SPAC22H10.08 (UPF0652 protein C22H10.08), Schizosaccharomyces pombe [Q10301]

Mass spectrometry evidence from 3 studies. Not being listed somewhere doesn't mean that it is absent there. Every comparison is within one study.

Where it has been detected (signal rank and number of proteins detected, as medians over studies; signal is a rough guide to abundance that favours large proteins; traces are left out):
cultured cells — no. 1900 of 3000 (2 studies, 1600 to 2200)

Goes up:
fission yeast p41-nmt1:slp1 cells grown in EMM | thiamine (4 h, slp1 repression) vs 0 h | 1.7-fold (n=4)
fission yeast p41-nmt1:slp1 cells grown in EMM | thiamine (6 h, slp1 repression) vs 0 h | 1.8-fold (n=4)

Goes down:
Schizosaccharomyces pombe whole-cell lysates | phosphate-free medium for 12 h vs before starvation | 1.4-fold
Schizosaccharomyces pombe whole-cell lysates | phosphate-free medium for 24 h vs before starvation | 1.6-fold